## CMBL (Carboxymethylenebutenolidase homolog) in Felis catus [A0ABI7ZC23]

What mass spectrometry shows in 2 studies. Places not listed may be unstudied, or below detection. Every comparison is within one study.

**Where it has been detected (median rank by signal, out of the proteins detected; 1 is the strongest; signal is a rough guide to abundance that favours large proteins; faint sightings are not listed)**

skeletal muscle; #250 of 2100 (1 study)
renal cortex; #610 of 2600 (1 study)
renal medulla; #920 of 2400 (1 study)